Homo sapiens ZNF140 Zinc finger protein 140

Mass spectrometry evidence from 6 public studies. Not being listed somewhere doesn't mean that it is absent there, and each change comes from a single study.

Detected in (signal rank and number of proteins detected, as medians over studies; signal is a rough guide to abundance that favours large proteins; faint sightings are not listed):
• saliva; #550 of 1000 (1 study)
• lymphoma cell lines; #3100 of 9100 (1 study)
• leukemic stem/progenitor cells; #5000 of 7800 (1 study)
• MCF7 cells; #5600 of 8900 (1 study)

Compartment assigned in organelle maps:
• nucleus; NCI-H1975 cells

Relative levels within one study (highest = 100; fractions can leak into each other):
• fractions of neural stem cells: whole 100, cytosol 97, nucleus 12

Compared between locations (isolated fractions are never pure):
• human neural stem cells; nucleus vs whole cell input: 8x lower (n=4)
• human neural stem cells; nucleus vs cytosol: 7.9x lower (n=4)